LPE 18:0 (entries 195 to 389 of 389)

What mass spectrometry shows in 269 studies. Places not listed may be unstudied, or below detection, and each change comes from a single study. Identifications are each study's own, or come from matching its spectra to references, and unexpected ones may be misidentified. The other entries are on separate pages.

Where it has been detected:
• articular chondrocytes (Homo sapiens) [1 study]
• PANC-1 cells (Homo sapiens) [1 study]
• frontal cortex (Homo sapiens) [1 study]
• temporal cortex (Brodmann area 38) (Homo sapiens) [1 study]
• HAP1 cells (Homo sapiens) [1 study]
• RCC4 cells (Homo sapiens) [1 study]
• dorsolateral prefrontal cortex (Homo sapiens) [1 study]
• HT-1080 cells (Homo sapiens) [1 study]
• glioblastoma stem cells (Homo sapiens) [1 study]
• microglia (Homo sapiens) [1 study]
• leaf (Lactuca sativa) [1 study]
• brain (Mesocricetus auratus) [1 study]
• C2C12 cells (Mus musculus) [1 study]
• adrenal gland (Mus musculus) [1 study]
• brown adipose tissue (Mus musculus) [1 study]
• eye (Mus musculus) [1 study]
• small intestine (Mus musculus) [1 study]
• testis (Mus musculus) [1 study]
• hindbrain (Mus musculus) [1 study]
• gastric corpus (Mus musculus) [1 study]
• induced pluripotent stem cells (Mus musculus) [1 study]
• embryonic stem cells (Mus musculus) [1 study]
• dorsal root ganglion (Mus musculus) [1 study]
• macrophages (Mus musculus) [1 study]
• NIH-3T3 cells (Mus musculus) [1 study]
• glioblastoma neurospheres (Mus musculus) [1 study]
• placenta (Mus musculus) [1 study]
• cecal contents (Mus musculus with Clostridioides difficile) [1 study]
• epididymal adipose tissue (Mus musculus) [1 study]
• cecum (Mus musculus with Bacteroides thetaiotaomicron) [1 study]
• blood (Mus musculus) [1 study]
• kidney cortex (Mus musculus) [1 study]
• bone marrow-derived macrophages (Mus musculus) [1 study]
• blood plasma (Mus musculus with Plasmodium chabaudi) [1 study]
• entorhinal cortex (Mus musculus) [1 study]
• primary visual cortex (Mus musculus) [1 study]
• cortical neurons (Mus musculus) [1 study]
• cecum (Mus musculus with Escherichia coli) [1 study]
• spleen B cells (Mus musculus) [1 study]
• lung airways (Mus musculus) [1 study]
• cecal contents (Mus musculus with Eggerthella lenta) [1 study]
• large intestine contents (Mus musculus) [1 study]
• large intestine contents (Mus musculus with Eggerthella lenta) [1 study]
• small intestine contents (Mus musculus) [1 study]
• small intestine contents (Mus musculus with Eggerthella lenta) [1 study]
• blood serum (Mus musculus with Toxoplasma gondii) [1 study]
• cultured kidney cells (Mus musculus) [1 study]
• colon contents (Mus musculus) [1 study]
• lung (Mus musculus with Mycobacterium tuberculosis) [1 study]
• adipose tissue (Mus musculus) [1 study]
• embryonic liver (Mus musculus) [1 study]
• colon mucosa (Mus musculus) [1 study]
• inguinal adipose tissue (Mus musculus) [1 study]
• perigonadal adipose tissue (Mus musculus) [1 study]
• KPC cells (Mus musculus) [1 study]
• tumor allograft (Mus musculus) [1 study]
• proximal small intestine contents (Mus musculus) [1 study]
• mid small intestine contents (Mus musculus) [1 study]
• distal small intestine contents (Mus musculus) [1 study]
• colon (Mus musculus) [1 study]
• heart ventricle (Mus musculus) [1 study]
• liver tumor (Mus musculus) [1 study]
• articular chondrocytes (Mus musculus) [1 study]
• mPDAC1 cells (Mus musculus) [1 study]
• pancreatic cancer cells (Mus musculus) [1 study]
• gastrocnemius muscle (Mus musculus) [1 study]
• CD4+ T cells (Mus musculus) [1 study]
• portal vein plasma (Mus musculus) [1 study]
• microglia (Mus musculus) [1 study]
• spinal cord (Mus musculus) [1 study]
• cortex (Mus musculus) [1 study]
• cultured cells (Mycoplasma mycoides) [1 study]
• white adipose tissue (Myotis lucifugus) [1 study]
• leaf (Ocimum basilicum) [1 study]
• rumen fluid (Ovis aries) [1 study]
• gill (Palaemon serratus) [1 study]
• gonad (Palaemon serratus) [1 study]
• nervous gland (Palaemon serratus) [1 study]
• brain (Rattus norvegicus) [1 study]
• supraspinatus muscle (Rattus norvegicus) [1 study]
• amniotic fluid (Rattus norvegicus) [1 study]
• distal colon (Rattus norvegicus) [1 study]
• intestinal neoplasm (Rattus norvegicus) [1 study]
• blood serum (Rattus norvegicus) [1 study]
• hippocampus (Rattus norvegicus) [1 study]
• cortex (Rattus norvegicus) [1 study]
• hypothalamus (Rattus norvegicus) [1 study]
• gastrocnemius muscle (Rattus norvegicus) [1 study]
• skeletal muscle (vastus lateralis) (Rattus norvegicus) [1 study]
• heart (Rattus norvegicus) [1 study]
• kidney (Rattus norvegicus) [1 study]
• adrenal gland (Rattus norvegicus) [1 study]
• spleen (Rattus norvegicus) [1 study]
• ovary (Rattus norvegicus) [1 study]
• lung (Rattus norvegicus) [1 study]
• small intestine (Rattus norvegicus) [1 study]
• liver (Rattus norvegicus) [1 study]
• brown adipose tissue (Rattus norvegicus) [1 study]
• white adipose tissue (Rattus norvegicus) [1 study]
• vena cava (Rattus norvegicus) [1 study]
• adult female worms (Schistosoma mansoni) [1 study]
• blood plasma (Tamiasciurus hudsonicus) [1 study]
• optic chiasm (Xenopus laevis) [1 study]
• optic tectum (Xenopus laevis) [1 study]
• dental plaque (microbial community with Homo sapiens) [1 study]
• small intestine lumen (microbial community with Homo sapiens) [1 study]
• stool (microbial community with Homo sapiens) [1 study]

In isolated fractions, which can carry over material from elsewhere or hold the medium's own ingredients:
• frontal cortex, extracellular vesicles (Homo sapiens) [2 studies]
• corpus luteum, lipid droplets (Bos taurus) [1 study]
• BeWo cells, culture medium (Homo sapiens) [1 study]
• breast milk, fat fraction (Homo sapiens) [1 study]
• breast milk, skim fraction (Homo sapiens) [1 study]
• skeletal muscle, mitochondria (Homo sapiens) [1 study]
• gastric corpus, isolated glands (Mus musculus) [1 study]
• heart, mitochondria (Mus musculus) [1 study]
• skeletal muscle, mitochondria (Mus musculus) [1 study]
• blood plasma, lipoprotein fractions (Mus musculus) [1 study]
• gastrocnemius muscle, mitochondria (Rattus norvegicus) [1 study]
• kidney cortex, mitochondria (Rattus norvegicus) [1 study]

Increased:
• pansteatitis vs healthy, in males — adipose tissue of wild-caught male Mozambique tilapia from Loskop Dam — 3.6x (n=9)
• fibrotic vs mildly diseased section — tricuspid aortic valve tissue from female patients with fibro-calcific aortic valve disease — 3.1x (n=6)
• calcific vs mildly diseased section — tricuspid aortic valve tissue from female patients with fibro-calcific aortic valve disease — 3.6x (n=6)
• calcific vs mildly diseased section — tricuspid aortic valve tissue from male patients with fibro-calcific aortic valve disease — 1.5x (n=8)
• high-fat diet vs control diet, at 16 weeks — blood plasma of male C57BL/6 mice — 1.7x (n=10)
• high-fat diet vs control diet, at 24 weeks — blood plasma of male C57BL/6 mice — 2.2x (n=8)
• night (ZT17) vs day (ZT5) in db/m mice — EDTA blood plasma of 10-month-old male db/m mice — 1.7x (n=3)
• enteral nutrition diet vs omnivore diet, day 5 — blood plasma of healthy adult volunteers — 1.6x (n=9)
• 72 h after total body irradiation vs before irradiation — blood plasma of patients receiving hematopoietic stem cell transplantation — 1.6x (n=36)
• high-fat diet vs low-fat control diet, before meal — blood plasma of rats fed a high-fat diet vs blood plasma of rats fed a low-fat control diet — 1.6x (n=10)
• Day 2 vs Day 0 after enrollment — EDTA plasma of adults with moderate to severe ARDS — 1.5x (n=130)
• high-fat diet vs chow diet, both with plain water — serum of adult male C57BL/6 mice — 1.7x (n=11)
• TLR4 ligand (48 h) vs untreated — bone marrow-derived macrophages from male C57BL/6J mice — 2x (n=4)
• TLR7 ligand (24 h) vs untreated — bone marrow-derived macrophages differentiated in culture from C57BL/6J mice — 2.1x (n=4)
• TLR9 ligand (24 h) vs untreated — bone marrow-derived macrophages differentiated in culture from C57BL/6J mice — 1.7x (n=4)
• TLR7 ligand (48 h) vs untreated — bone marrow-derived macrophages differentiated in culture from C57BL/6J mice — 1.9x (n=4)
• TLR2 ligand (48 h) vs untreated, wild type — bone marrow-derived macrophages from C57BL/6J mice — 1.5x (n=4)
• TLR3 ligand (48 h) vs untreated, TRIF knockout — bone marrow-derived macrophages from C57BL/6J mice — 2x (n=4)
• TLR2 ligand (48 h) vs untreated — bone marrow-derived macrophages from C57BL/6J mice — 1.8x (n=4)
• TLR4 ligand (48 h) vs untreated — bone marrow-derived macrophages from C57BL/6J mice — 2.2x (n=4)
• TLR7 ligand (48 h) vs untreated — bone marrow-derived macrophages from C57BL/6J mice — 2.1x (n=4)
• TLR9 ligand (48 h) vs untreated — bone marrow-derived macrophages from C57BL/6J mice — 1.5x (n=4)
• TLR4 ligand (48 h) vs untreated, in MyD88 knockout — bone marrow-derived macrophages from C57BL/6J mice — 2.4x (n=4)
• TLR4 ligand vs untreated — bone marrow-derived macrophages from C57BL/6J mice, wild-type — 2.9x (n=4)
• TLR4 ligand plus interferon-gamma vs untreated — bone marrow-derived macrophages from C57BL/6J mice, wild-type — 1.7x (n=4)
• TLR4 ligand plus interferon-gamma vs untreated, in IFNAR knockout cells — bone marrow-derived macrophages from C57BL/6J mice, IFNAR knockout — 2.1x (n=4)
• phosphoethanolamine (1 day) vs control medium — activated OT-I CD8+ T cells from mice expanded in culture — 4.9x (n=5)
• phosphoethanolamine (3 days) vs control medium — activated OT-I CD8+ T cells from mice expanded in culture — 2.1x (n=5)
• phosphoethanolamine (5 days) vs control medium — activated OT-I CD8+ T cells from mice expanded in culture — 2.7x (n=5)
• high-fat diet (placebo water) vs chow diet — cecal contents of C57BL/6J mice — 2.3x (n=3)
• 30 h after C. difficile challenge vs before challenge — cecal content of cefoperazone-treated adult C57BL/6 mice — 2.1x (n=7)
• amoxicillin vs vehicle — luminal contents of the cecum of C57BL/6 mice — 2.3x (n=6)
• high-fat diet vs low-fat diet, in wild type — colon of female mice — 2x (n=8)
• MMV688796 (0.5 µM, 5 h) vs DMSO — cultured bloodstream-form Trypanosoma brucei brucei strain 427 cells — 3.8x (n=3)
• MMV688958 (0.5 µM, 5 h) vs DMSO — cultured bloodstream-form Trypanosoma brucei brucei strain 427 cells — 2.7x (n=4)
• MMV689028 (0.5 µM, 5 h) vs DMSO — cultured bloodstream-form Trypanosoma brucei brucei strain 427 cells — 2.4x (n=4)
• MMV689029 (0.5 µM, 5 h) vs DMSO — cultured bloodstream-form Trypanosoma brucei brucei strain 427 cells — 2.4x (n=4)
• tumor vs no tumor, without fish oil — distal colon of rats — 6.8x (n=3)
• Spade vs wild type at 10 weeks — ear skin of mice at 10 weeks of age — 2.5x (n=3)
• exclusive enteral nutrition diet vs omnivore diet — stool of healthy adult volunteers — 2.3x (n=10)
• age 6 months vs birth — feces of infants and young children — 3.5x (n=40)
• male vs female gonads — gonads of adult male Palaemon serratus prawns vs gonads of adult female Palaemon serratus prawns — 8.2x (n=10)
• intermittent fasting vs ad libitum feeding, in Tbx3 knockout mice — liver of adult mice — 1.6x (n=3)
• palbociclib (200 nM, 7 days) vs DMSO — human MCF-7 breast cancer cells — 1.7x (n=4)
• giredestrant plus palbociclib (7 days) vs DMSO — human MCF-7 breast cancer cells — 1.6x (n=4)
• lipid-depleted vs lipid-replete serum, in TIFM — KrasG12D; Trp53-null mouse pancreatic ductal adenocarcinoma cells (mPDAC1) cultured in TIFM — 4x (n=3)
• grass-fed (pasture-finished) vs grain-fed — longissimus dorsi muscle (ribeye) of Black Angus cattle — 2.1x (n=8)
• palbociclib (200 nM, 7 days) vs DMSO — human T-47D breast cancer cells — 1.6x (n=4)

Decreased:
• vemurafenib-resistant vs parental — human A375 melanoma cells — 2.2x (n=4)
• high-fat diet vs normal diet — blood plasma of adult male C57BL/6J mice — 1.7x (n=10)
• diet reversal to 10% fat vs continued high-fat diet, at 24 weeks — blood plasma of male C57BL/6 mice — 1.7x (n=8)
• Snell dwarf vs normal — plasma of fasted young adult female mice of the Snell line — 1.7x (n=8)
• septic shock with gram-negative bloodstream infection vs ICU controls — blood plasma of adult intensive care unit patients — 2.1x (n=21)
• trans vs cis unsaturated high-fat diet — blood plasma of Ldlr-/- mice fed a high-fat diet enriched in trans unsaturated fatty acids vs blood plasma of Ldlr-/- mice fed a high-fat diet enriched in cis unsaturated fatty acids — 1.9x (n=10)
• alkylglycerol diet vs standard chow, in dilated cardiomyopathy — blood plasma of 26-week-old female mice — 1.5x (n=7)
• alkylglycerol diet vs standard chow, in non-transgenic mice — blood plasma of 26-week-old female mice — 1.8x (n=11)
• pancreatic cancer vs healthy — human blood plasma — 1.9x (n=104)
• gallstone disease with Liver-Gallbladder Damp-Heat syndrome vs healthy — serum of adult humans with gallstone disease vs serum of adult humans — 1.6x (n=28)
• skeletonised bone after 219-872 days outdoors vs fresh bone before placement — anterior midshaft tibial cortical bone of human female body donors — 230x (n=4)
• TLR3 ligand (48 h) vs no ligand, both preloaded with acetylated LDL — bone marrow-derived macrophages from male C57BL/6J mice — 1.6x (n=4)
• TLR4 ligand (48 h) vs no ligand, both preloaded with acetylated LDL — bone marrow-derived macrophages from male C57BL/6J mice — 1.5x (n=4)
• Th17 conditions vs no added cytokines, wild type — in vitro differentiated CD4+ T cells from wild-type C57BL/6 mice — 1.9x (n=3)
• 12 h after C. difficile challenge vs before challenge — cecal content of cefoperazone-treated adult C57BL/6 mice — 2.6x (n=7)
• 129S1 vs C57BL/6J — cecal contents of male 129S1 mice fed a high-fat diet vs cecal contents of male C57BL/6J mice fed a high-fat diet — 3.7x (n=6)
• 129S6 vs C57BL/6J — cecal contents of male 129S6 mice fed a high-fat diet vs cecal contents of male C57BL/6J mice fed a high-fat diet — 2.2x (n=6)
• historical vs contemporary cocoons — cocoon shells of the silkworm Bombyx mori — 13x (n=25)
• Altered Schaedler flora colonization vs germ-free — feces of adult male C57BL/6 mice — 4.8x (n=6)
• specific pathogen free microbiota vs germ-free — feces of adult male C57BL/6 mice — 19x (n=6)
• specific-pathogen-free microbiota vs germ-free — feces of adult C57BL/6 mice — 2.3x (n=6)
• cardiomyocyte-specific Pla2g6 knockout vs wild type, both after transverse aortic constriction — hearts of adult male C57BL/6J mice — 2.2x (n=5)
• oleic acid (24 h) vs basal medium, in wild-type PNPLA3 cells — human Hep3B cells expressing wild-type PNPLA3 — 2x (n=12)
• oleic acid (24 h) vs basal medium, in PNPLA3(I148M) cells — human Hep3B cells expressing PNPLA3(I148M) — 2.5x (n=12)
• 1000 nM methotrexate (24 h) vs vehicle — human K562 cells — 2.2x (n=10)
• ndufs2-/- vs wild type — whole 7-day-old zebrafish larvae — 8.4x (n=3)
• chronic 10% CCl4 vs olive oil control — liver of adult male mice — 1.6x (n=6)

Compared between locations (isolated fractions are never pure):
• visceral vs subcutaneous adipose tissue — adipose tissue from colorectal cancer patients — 2.3x higher (n=59)